== Mus musculus CCR4-NOT transcription complex subunit 2 (Cnot2) ==

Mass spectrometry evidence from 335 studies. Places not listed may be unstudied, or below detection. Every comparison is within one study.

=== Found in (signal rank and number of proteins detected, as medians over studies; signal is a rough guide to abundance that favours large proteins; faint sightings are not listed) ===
MIN6 cells — no. 700 of 8300 (1 study)
E0771 cells — no. 840 of 6000 (1 study)
kidney glomerulus — no. 1000 of 8800 (1 study)
MH22a cells — no. 910 of 6300 (1 study)
reticulocytes — no. 830 of 2500 (1 study)
cardiac outflow tract — no. 1400 of 6200 (1 study)
late 1-cell embryo — no. 1300 of 5200 (2 studies, 1100 to 1500)
hepatoma cells — no. 1700 of 8600 (1 study)
mini-oocytes — no. 1600 of 6000 (1 study)
late 2-cell embryo — no. 1500 of 5200 (2 studies, 1300 to 1700)
lymph node T cells — no. 1800 of 7000 (1 study)
MII oocytes — no. 1600 of 5200 (2 studies, 1300 to 1800)
thymus — no. 2000 of 7800 (3 studies, 1700 to 2200)
induced regulatory T cells — no. 1400 of 3800 (1 study)
bone marrow pro/pre-B cells — no. 1500 of 4200 (1 study)
ML-1 cells — no. 2000 of 7000 (1 study)
T cells — no. 1900 of 6100 (3 studies, 1600 to 2400)
Th17 cells — no. 1900 of 6000 (1 study)
embryo — no. 1800 of 5400 (2 studies, 1300 to 2200)
embryonic cerebral cortex — no. 1900 of 6200 (2 studies, 1700 to 2100)
full-grown oocytes — no. 1500 of 3800 (2 studies, 1500 to 1600)
dentate gyrus — no. 1700 of 4700 (1 study)
activated B cells — no. 2200 of 7800 (2 studies, 1800 to 2600)
somites — no. 2200 of 7500 (1 study)
LLC cells — no. 1900 of 5500 (1 study)
B16 cells — no. 1900 of 5600 (1 study)
inhibitory forebrain neurons — no. 1600 of 3800 (1 study)
NSC-34 cells — no. 2100 of 6300 (1 study)
posterior presomitic mesoderm — no. 2300 of 7400 (1 study)
oocytes — no. 1600 of 3700 (3 studies, 1200 to 2200)
gastruloids — no. 1900 of 5000 (1 study)
anterior presomitic mesoderm — no. 2400 of 7500 (1 study)
CD8+ T cells — no. 2300 of 6600 (13 studies, middle half 1900 to 2500)
spermatogonia — no. 2200 of 5900 (2 studies, 2000 to 2400)
spleen T cells — no. 1600 of 3300 (1 study)
retinal progenitor cells — no. 1900 of 4700 (1 study)
spermatocytes — no. 2400 of 7000 (1 study)
morula — no. 1900 of 4300 (2 studies, 1700 to 2000)
lung adenocarcinoma cells — no. 2200 of 5500 (1 study)
pancreatic epithelial cells — no. 2100 of 5400 (1 study)
cortical neurons (Mus musculus with West Nile virus) — no. 2000 of 4800 (1 study)
spleen B cells — no. 2300 of 5900 (2 studies)
BMA3.1A7 cells — no. 2200 of 5500 (1 study)
Neuro-2a cells — no. 2500 of 6900 (3 studies, 2200 to 3700)
head — no. 2300 of 5800 (1 study)
pre-B cells — no. 1700 of 3100 (1 study)
muscle stem cells — no. 2300 of 5900 (2 studies, 2200 to 2400)
colon epithelial cells — no. 2500 of 6800 (3 studies, 2400 to 3100)
mIMCD-3 cells — no. 2200 of 5100 (2 studies, 2100 to 2300)
cortical neurons — no. 2400 of 5800 (6 studies, 1500 to 3200)
Ba/F3 cells — no. 2200 of 4900 (3 studies, 1700 to 2600)
blastocyst — no. 2100 of 4400 (3 studies, 1800 to 2300)
cytotoxic T cells — no. 2600 of 6600 (5 studies, 2400 to 3200)
neural stem cells — no. 2000 of 4000 (3 studies, 1700 to 2500)
fibroblasts — no. 2600 of 6400 (2 studies, 2200 to 2900)
embryonic fibroblasts — no. 2600 of 6400 (21 studies, middle half 2300 to 2900)
blood progenitor cells — no. 3000 of 8300 (1 study)
NIH-3T3 cells — no. 2400 of 5300 (6 studies, 1900 to 3300)
mammary tumor cells — no. 1700 of 2700 (1 study)
embryonic stem cells — no. 2300 of 5000 (21 studies, middle half 1900 to 2600)
oocytes and preimplantation embryos — no. 1700 of 2600 (1 study)
mast cells — no. 2700 of 6600 (1 study)
NCU10K cells — no. 2000 of 3600 (1 study)
CD4+ T cells — no. 2800 of 7100 (7 studies, 2100 to 3500)
spleen — no. 3100 of 8100 (5 studies, 2200 to 4200)
embryo head — no. 2900 of 7400 (1 study)
Th2 cells — no. 2900 of 7200 (2 studies, 2500 to 3300)
AML cells — no. 2600 of 5600 (1 study)
B16-F10 cells — no. 3000 of 7400 (1 study)
MEF cells — no. 2500 of 5100 (1 study)
activated splenocytes — no. 2500 of 5000 (1 study)
heart left ventricle — no. 2500 of 5000 (1 study)
colon — no. 3200 of 8200 (4 studies, 3000 to 4400)
CGR8 cells — no. 2700 of 6000 (1 study)
retina — no. 2900 of 6700 (4 studies, 2600 to 4000)
IMG microglial cells — no. 3100 of 7700 (2 studies, 2900 to 3300)
blood basophils — no. 2200 of 3700 (1 study)
pluripotent stem cells — no. 3000 of 7000 (1 study)
LM3 cells — no. 2700 of 5800 (1 study)
bone marrow-derived macrophages — no. 2900 of 6300 (6 studies, 1600 to 4400)
forebrain excitatory neurons — no. 2500 of 4700 (1 study)
CLU177 cells — no. 2300 of 4100 (1 study)
lung tumor — no. 2600 of 5000 (2 studies, 2200 to 2900)
Paneth cells (Mus musculus with Salmonella enterica) — no. 2500 of 4600 (1 study)
MutuDC cells — no. 2900 of 6400 (1 study)
B cells — no. 3000 of 6800 (2 studies, 3000 to 3100)
Hepa 1-6 cells — no. 2900 of 6100 (2 studies, 2200 to 3600)
Paneth cells — no. 2500 of 4600 (1 study)
primary neurons — no. 3600 of 9200 (1 study)
ovary — no. 3200 of 6900 (2 studies, 2600 to 3800)
pancreatic cancer organoids — no. 2800 of 5100 (1 study)
lineage-negative bone marrow cells — no. 2500 of 4000 (1 study)
cultured microglia — no. 3300 of 7000 (1 study)
liver sinusoidal endothelial cells — no. 3200 of 6500 (1 study)
immortalized bone marrow-derived macrophages — no. 2800 of 5100 (3 studies, 1300 to 3100)
pancreatic cancer cells — no. 3300 of 7100 (1 study)
J774A.1 cells — no. 3100 of 5900 (1 study)
midbrain — no. 2900 of 5100 (1 study)
RAW264.7 cells — no. 3100 of 5700 (2 studies, 2700 to 3400)
pancreas — no. 3500 of 7400 (2 studies, 3300 to 3700)
primary myoblasts — no. 3100 of 6000 (1 study)
peritoneal macrophages — no. 3300 of 6800 (1 study)
bEnd.3 cells — no. 3000 of 5300 (2 studies, 2900 to 3100)
lung neutrophils — no. 2500 of 3800 (1 study)
small cell lung cancer cells — no. 3100 of 5700 (1 study)
forearm bone — no. 3300 of 6400 (1 study)
KP-1 cells — no. 2500 of 3600 (1 study)
round spermatids — no. 3300 of 6100 (2 studies, 2900 to 3600)
spinal cord stem cell cultures — no. 2900 of 4900 (1 study)
N9 microglia — no. 3400 of 6300 (1 study)
marginal zone B cells — no. 3000 of 4900 (1 study)
BV-2 cells — no. 3300 of 6100 (4 studies, 1300 to 4200)
splenic marginal zone B cells — no. 3000 of 4900 (1 study)
stomach — no. 3800 of 8000 (2 studies, 3400 to 4300)
pelvis — no. 3300 of 6100 (1 study)
cerebellum — no. 3400 of 6300 (6 studies, 1800 to 4300)
colon epithelium (Mus musculus with Citrobacter rodentium) — no. 3400 of 6300 (1 study)
peritoneal mast cells — no. 3000 of 4700 (1 study)
Hoxb8 progenitor cells — no. 3000 of 4800 (1 study)
microglia — no. 3400 of 6100 (6 studies, 2600 to 4100)
hippocampus — no. 3600 of 6700 (12 studies, middle half 2900 to 4000)
femur — no. 3400 of 6200 (1 study)
lung — no. 3500 of 6600 (9 studies, middle half 3300 to 3700)
heart — no. 3400 of 6000 (2 studies, 3000 to 3800)
peritoneal exudate cells — no. 3000 of 4700 (1 study)
astrocytes — no. 3200 of 5500 (1 study)
glomerulus — no. 3500 of 6200 (2 studies, 3100 to 3800)
kidney medullary cells — no. 2900 of 4200 (1 study)
hematopoietic progenitor cells — no. 3600 of 6600 (1 study)
bone marrow monocytes — no. 2900 of 4200 (1 study)
preMegE bone marrow progenitors — no. 2900 of 4200 (1 study)
neocortex — no. 3200 of 5100 (1 study)
aorta — no. 3100 of 4800 (1 study)
neuroblastoma tumor — no. 4100 of 8200 (2 studies, 3900 to 4200)
cortical astrocytes — no. 3600 of 6500 (1 study)
bone marrow neutrophils — no. 2900 of 4200 (1 study)
brain — no. 3900 of 7600 (10 studies, middle half 3500 to 4000)
podocytes — no. 3900 of 7400 (1 study)
testis — no. 4000 of 7800 (4 studies, 2700 to 5900)
paw skin — no. 3800 of 6900 (2 studies, 3700 to 3900)
kidney — no. 4100 of 7900 (5 studies, 3100 to 5200)
gonadal white adipocytes — no. 4000 of 7600 (1 study)
hepatocytes — no. 4000 of 7700 (2 studies, 3600 to 4500)
hypothalamus — no. 3700 of 6300 (3 studies, 3300 to 4300)
spinal cord neural stem cells — no. 3400 of 5400 (1 study)
diaphragm — no. 3600 of 6100 (1 study)
subcutaneous white adipose tissue — no. 3900 of 6900 (2 studies, 3000 to 4700)
nucleus accumbens — no. 3400 of 5400 (1 study)
thoracic aorta — no. 4200 of 7900 (1 study)
liver — no. 3900 of 6500 (22 studies, middle half 3300 to 4200)
intestine — no. 4200 of 7800 (2 studies, 3800 to 4700)
pancreatic islets — no. 4100 of 7200 (4 studies, 3500 to 5000)
prefrontal cortex — no. 3700 of 5700 (2 studies, 3400 to 3900)
striatum — no. 4300 of 7800 (3 studies, 3200 to 4800)
intestinal epithelial cells — no. 4200 of 7300 (1 study)
γδT17 cells — no. 3800 of 6100 (1 study)
glomeruli — no. 4900 of 9700 (1 study)
adipose tissue — no. 4000 of 6500 (1 study)
subcutaneous adipose tissue — no. 3900 of 6200 (2 studies, 2100 to 5700)
hippocampal neurons — no. 4500 of 8000 (1 study)
skin fibroblasts — no. 3700 of 5400 (1 study)
cortex — no. 4100 of 6700 (1 study)
visceral adipose tissue — no. 4000 of 6300 (2 studies, 2000 to 6100)
distal colon — no. 3900 of 6000 (1 study)
cancer-associated fibroblasts — no. 3800 of 5500 (1 study)
cerebral cortex — no. 4200 of 6800 (7 studies, 2800 to 5500)
thalamus — no. 4800 of 8800 (1 study)
proximal colon — no. 4000 of 5900 (1 study)
mammary xenograft tumor (Homo sapiens with Mus musculus) — no. 4700 of 8300 (1 study)
forebrain — no. 4600 of 7600 (1 study)
ileum — no. 4200 of 6100 (1 study)
lung fibroblasts — no. 4600 of 7100 (1 study)
spinal cord — no. 4700 of 6900 (1 study)
spinal cord macrophages — no. 5600 of 8400 (1 study)

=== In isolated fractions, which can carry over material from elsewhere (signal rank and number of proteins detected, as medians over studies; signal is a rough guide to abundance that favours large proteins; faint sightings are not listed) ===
RAW264.7 cells, phagosomes — no. 200 of 2800 (1 study)
Engelbreth-Holm-Swarm sarcoma, extracellular matrix — no. 440 of 1600 (1 study)
frontal cortex, synaptosomes — no. 860 of 3000 (1 study)
J774 macrophages, light membranes — no. 880 of 3100 (1 study)
pluripotent stem cells, chromatin — no. 1300 of 5600 (1 study)
bone marrow, cytoplasm — no. 2000 of 8000 (1 study)
embryonic stem cells, nucleus — no. 1900 of 6700 (1 study)

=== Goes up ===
LPS + IL-4 stimulation vs naive [primary B cells from mouse lymph nodes, activated in culture]: 1.6-fold (n=3)
wild-type C. rodentium-attached cells (6 dpi) vs uninfected [EpCAM+ colonic epithelial cells sorted from distal colon of C57BL/6 mice]: 1.5-fold (n=3)
LPS (6 h) vs untreated, in MARCKS knockout cells [immortalized mouse macrophages with CRISPR MARCKS knockout]: 1.9-fold (n=3)
Neisseria OMVs (50 µg/mL, 24 h) vs PBS [mouse macrophages in culture]: 1.8-fold (n=3)
Maea conditional knockout vs wild type [sorted blood reticulocytes of mice]: 1.3-fold (n=3)
Ypel5 conditional knockout vs wild type [sorted blood reticulocytes of mice]: 1.3-fold (n=3)
Ube2h conditional knockout (Vav1-Cre) vs wild type [sorted blood reticulocytes of mice]: 1.9-fold (n=3)
Maea conditional knockout (Vav1-Cre) vs wild type [sorted blood reticulocytes of mice]: 2-fold (n=2)

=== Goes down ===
CYLD-deficient vs wild-type, day 3 of reprogramming [mouse embryonic fibroblasts and early iPSC colonies during reprogramming with Yamanaka factors]: 1.9-fold (n=3)
CYLD-deficient vs wild-type, day 4 of reprogramming [mouse embryonic fibroblasts and early iPSC colonies during reprogramming with Yamanaka factors]: 2.1-fold (n=3)
day 3 vs day 0 of reprogramming, CYLD-deficient [mouse embryonic fibroblasts and early iPSC colonies during reprogramming with Yamanaka factors]: 1.5-fold (n=3)
differentiated enterocyte-like state (Wnt inhibition with IWP-2) vs crypt-like state (Wnt stimulation with CHIR99021) [mini-gut organoids grown from mouse Lgr5+ intestinal stem cells in Matrigel]: 1.7-fold (n=3)
differentiated (Wnt inhibition, IWP-2) vs crypt-like (Wnt stimulation, CHIR99021) [mini-gut organoids grown in Matrigel from mouse Lgr5+ intestinal stem cells]: 1.7-fold (n=3)
4 weeks vs 1 week of age [kidney of C57BL/6J mice]: 2.2-fold (n=10)
osmotic stress (sucrose 450 mosm/L, 24 h) vs control medium, both mock transfected [mouse embryonic fibroblast (MEF) cells]: 1.6-fold (n=5)
osmotic stress (sucrose 450 mosm/L, 24 h) vs control medium, both Bpgm knockdown [mouse embryonic fibroblast (MEF) cells]: 2-fold (n=5)
valinomycin vs vehicle [mouse NIH-3T3 fibroblasts]: 2.5-fold (n=3)

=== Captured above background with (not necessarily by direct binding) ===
UV cross-linked vs non-cross-linked, R6/2 model [RNA-bound peptides from brain cells of 12-week-old wild-type and R6/2 Huntington's disease model mice]: quantified only in HD UV (n=5)
BirA*-Roquin-1 pull-down vs BirA* alone [streptavidin pull-downs of BirA*-fusion proximity labeling in mouse embryonic fibroblasts (MEFs)]: 30-fold (n=4)
tagged Ago2 pull-down vs untagged control [anti-FLAG immunoprecipitates from mouse embryonic stem cells]: quantified only in Ago2 bait (n=3)
TurboID-TTP pull-down vs TurboID alone, both after LPS for 4 h [streptavidin pull-downs of biotinylated proteins from mouse RAW264.7 macrophage cells expressing TurboID]: 6-fold (n=3)
TurboID-TTP pull-down vs TurboID alone, both after epoxomicin for 4 h [streptavidin pull-downs of biotinylated proteins from mouse RAW264.7 macrophage cells expressing TurboID]: 4.6-fold (n=3)

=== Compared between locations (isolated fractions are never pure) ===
nucleus vs whole cell input [mouse neural stem cells]: 1.7-fold lower (n=4)
nucleus vs cytosol [mouse neural stem cells]: 1.9-fold lower (n=4)
thymus vs spleen [Mus musculus]: 2.4-fold higher (n=3)

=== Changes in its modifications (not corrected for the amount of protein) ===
S165 phosphorylation (Q8C5L3): BCNU and auranofin (2 h) vs untreated, both without insulin [3T3-L1 adipocytes differentiated in culture from fibroblasts]: 1.7-fold lower (n=4)
S165 phosphorylation (Q8C5L3): antimycin A vs untreated, both insulin-stimulated [mouse 3T3-L1 adipocytes differentiated in culture]: 1.6-fold lower (n=4)
S165 phosphorylation (Q8C5L3): long-acting glucagon analogue vs vehicle, chow diet [liver of mice]: 1.7-fold lower (n=4)
S165 phosphorylation (Q8C5L3): 32 °C vs 37 °C, both in 350 mOsm/l medium [quiescent primary lung fibroblasts from mice, grown to confluence in culture]: 1.5-fold higher (n=2)
S169 phosphorylation (Q8C5L3): chronic insulin vs untreated, both insulin-stimulated [mouse 3T3-L1 adipocytes differentiated in culture]: 2.9-fold higher (n=4)
S170 phosphorylation (Q8C5L3): TrkC D240A;D242A knock-in vs wild type [cortex of 4-6 week-old mice]: 1.3-fold higher (n=4)
S170 phosphorylation (Q8C5L3): etoposide (0.5 µM, 4 h) vs untreated [mouse embryonic stem cells grown in SILAC medium]: 3.9-fold lower (n=2)
S242 phosphorylation (Q8C5L3): insulin (100 nM, 10 min) vs no insulin, in control cells [mouse 3T3-L1 adipocytes differentiated in culture]: 1.9-fold lower (n=6)
S242 phosphorylation (Q8C5L3): insulin (100 nM, 10 min) vs no insulin, in MPQ-treated cells [mouse 3T3-L1 adipocytes differentiated in culture]: 1.9-fold lower (n=4)
S242 phosphorylation (Q8C5L3): chronic insulin vs untreated, both insulin-stimulated [mouse 3T3-L1 adipocytes differentiated in culture]: 2.6-fold higher (n=4)
S242 phosphorylation (Q8C5L3): HBSS starvation (1 h) vs fed DMEM, in ULK1-re-expressing cells [ULK1/ULK2 double knockout mouse embryonic fibroblasts]: 1.9-fold higher (n=5)
S242 phosphorylation (Q8C5L3): etoposide (0.5 µM, 4 h) vs untreated [mouse embryonic stem cells grown in SILAC medium]: 5.3-fold lower (n=2)